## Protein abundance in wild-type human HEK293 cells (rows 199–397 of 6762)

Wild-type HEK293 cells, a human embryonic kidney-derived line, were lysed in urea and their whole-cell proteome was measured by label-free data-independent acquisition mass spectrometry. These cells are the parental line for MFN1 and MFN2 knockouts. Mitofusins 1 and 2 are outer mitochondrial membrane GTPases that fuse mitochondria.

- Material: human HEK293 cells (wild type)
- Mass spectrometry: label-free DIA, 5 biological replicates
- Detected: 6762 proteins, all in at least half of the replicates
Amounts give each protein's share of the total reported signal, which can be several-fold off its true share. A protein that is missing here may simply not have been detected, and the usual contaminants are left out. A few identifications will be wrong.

199. STRBP; 0.087%
200. LBR; 0.087%
201. TCP1; 0.086%
202. RPL21; 0.085%
203. PRDX2; 0.085%
204. RPL34; 0.085%
205. FUS; 0.084%
206. SYNCRIP; 0.084%
207. DDX5; 0.083%
208. RPL18; 0.083%
209. SNRPB; 0.083%
210. KRT19; 0.083%
211. PHGDH; 0.082%
212. NACA; 0.08%
213. RPL23A; 0.08%
214. MSN; 0.079%
215. EEF1D; 0.079%
216. MT-CO2; 0.079%
217. RPS4X; 0.078%
218. RPL7A; 0.078%
219. RPL36AL; 0.078%
220. ATP5PO; 0.078%
221. RAB11B; 0.077%
222. EEF1B2; 0.077%
223. RPS17; 0.077%
224. RPS28; 0.077%
225. ACTN4; 0.076%
226. HNRNPDL; 0.076%
227. RPL13; 0.076%
228. RPL29; 0.075%
229. P4HB; 0.075%
230. PABPC1; 0.075%
231. SOD1; 0.074%
232. HNRNPA0; 0.074%
233. NUDC; 0.074%
234. PRDX4; 0.073%
235. RPL10; 0.072%
236. GANAB; 0.072%
237. TAF15; 0.072%
238. CTNNA1; 0.072%
239. COX4I1; 0.072%
240. RUVBL2; 0.072%
241. CCT6A; 0.072%
242. RPS27; 0.071%
243. UBA1; 0.071%
244. LMNB2; 0.071%
245. AK2; 0.07%
246. KPNA2; 0.07%
247. RPS16; 0.07%
248. PPP2R1A; 0.07%
249. ATP5F1C; 0.07%
250. ACLY; 0.07%
251. HNRNPAB; 0.069%
252. SRSF2; 0.069%
253. RPS5; 0.069%
254. TPM4; 0.069%
255. RAP1A; 0.068%
256. SNU13; 0.068%
257. SFXN1; 0.067%
258. CSE1L; 0.067%
259. NASP; 0.067%
260. ANP32A; 0.067%
261. MRPS31; 0.066%
262. SAP18; 0.066%
263. HDAC2; 0.066%
264. RPN1; 0.066%
265. RPL35A; 0.066%
266. ATP5MG; 0.065%
267. STIP1; 0.065%
268. MPST; 0.065%
269. ALYREF; 0.065%
270. RPS24; 0.065%
271. FLNA; 0.065%
272. IMPDH2; 0.064%
273. FKBP4; 0.064%
274. RPL27A; 0.064%
275. RPS27A; 0.064%
276. IGF2BP1; 0.063%
277. MTHFD1; 0.063%
278. RPLP0; 0.063%
279. PRPF19; 0.063%
280. TOP2A; 0.062%
281. SF3B2; 0.062%
282. RPL26; 0.062%
283. GART; 0.062%
284. PSMA6; 0.062%
285. PGD; 0.061%
286. HMGB1; 0.061%
287. VCP; 0.061%
288. COX5B; 0.06%
289. PDIA6; 0.06%
290. RHOA; 0.06%
291. YWHAQ; 0.059%
292. LRPPRC; 0.059%
293. RUVBL1; 0.059%
294. DDOST; 0.059%
295. CLTC; 0.059%
296. TRAP1; 0.058%
297. RPL35; 0.058%
298. DDB1; 0.058%
299. DDX3X; 0.058%
300. PSMB2; 0.058%
301. PRKDC; 0.057%
302. HSD17B10; 0.057%
303. MYL12B/MYL12A; 0.057%
304. TIMM13; 0.057%
305. DAZAP1; 0.057%
306. PSMA7; 0.056%
307. PRKCSH; 0.056%
308. FAU; 0.055%
309. H2AC4/H2AC25; 0.055%
310. RALY; 0.055%
311. PMPCB; 0.055%
312. RNPS1; 0.055%
313. XRCC5; 0.055%
314. MYH9; 0.054%
315. HSPA4; 0.054%
316. KHDRBS1; 0.053%
317. PGRMC1; 0.053%
318. YWHAB; 0.053%
319. RAC1; 0.053%
320. SLIRP; 0.053%
321. ERH; 0.052%
322. ATP5F1D; 0.052%
323. UBE2N; 0.052%
324. EIF3B; 0.052%
325. BCLAF1; 0.052%
326. TUBB6; 0.051%
327. ST13; 0.051%
328. KRT8; 0.051%
329. SRP9; 0.051%
330. ARF3/ARF1; 0.051%
331. CBX5; 0.051%
332. RCC2; 0.05%
333. UPF1; 0.05%
334. RPL14; 0.05%
335. RCC1; 0.05%
336. RPL28; 0.049%
337. GDI2; 0.049%
338. STOML2; 0.049%
339. NAP1L1; 0.048%
340. TPT1; 0.048%
341. PSRC1; 0.048%
342. EIF4H; 0.048%
343. CAPZA1; 0.048%
344. PSME3; 0.048%
345. NPM3; 0.048%
346. EWSR1; 0.048%
347. CNPY2; 0.048%
348. GLUD1; 0.048%
349. IARS1; 0.048%
350. TXN; 0.048%
351. HNRNPH3; 0.048%
352. GNL3; 0.048%
353. CDK1; 0.047%
354. RPL32; 0.047%
355. CBX3; 0.047%
356. SRSF6; 0.047%
357. NAP1L4; 0.047%
358. CKMT1A; 0.047%
359. RPS19; 0.047%
360. EMG1; 0.047%
361. CCAR2; 0.047%
362. SNRPA1; 0.047%
363. ALDH18A1; 0.047%
364. ARF5; 0.047%
365. BANF1; 0.047%
366. PABPC4; 0.046%
367. RPL9; 0.046%
368. UBE2V2; 0.046%
369. GSTO1; 0.046%
370. SRRM2; 0.046%
371. ATIC; 0.046%
372. ESD; 0.046%
373. APMAP; 0.045%
374. PPP2CA; 0.045%
375. ARID1B; 0.045%
376. WARS1; 0.045%
377. PAICS; 0.045%
378. VDAC3; 0.045%
379. PDIA4; 0.045%
380. ATP5PB; 0.045%
381. COX5A; 0.045%
382. MYBBP1A; 0.045%
383. SLC1A5; 0.045%
384. ETFA; 0.044%
385. EPRS1; 0.044%
386. SARNP; 0.044%
387. CLIC1; 0.044%
388. SAR1A; 0.044%
389. SF3B3; 0.044%
390. RBM15; 0.044%
391. PSMA1; 0.044%
392. TARDBP; 0.044%
393. DUT; 0.043%
394. SND1; 0.043%
395. CALU; 0.043%
396. SF3A1; 0.043%
397. DARS1; 0.043%